== Phosphodiesterase (pde10a), Danio rerio ==

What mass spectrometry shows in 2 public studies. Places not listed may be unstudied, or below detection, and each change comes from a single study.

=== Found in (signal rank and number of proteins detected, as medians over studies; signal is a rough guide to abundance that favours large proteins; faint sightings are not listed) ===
- ventricle; rank 3200 of 5000 (1 study)

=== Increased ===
- day 28 (late stationary phase) vs day 4 (early exponential phase) [zebrafish PAC2 embryonic cell line cultured cells]: 10x (n=3)
- day 18 (early stationary phase) vs day 7 (mid-exponential phase) [zebrafish PAC2 embryonic cell line cultured cells]: 18x (n=3)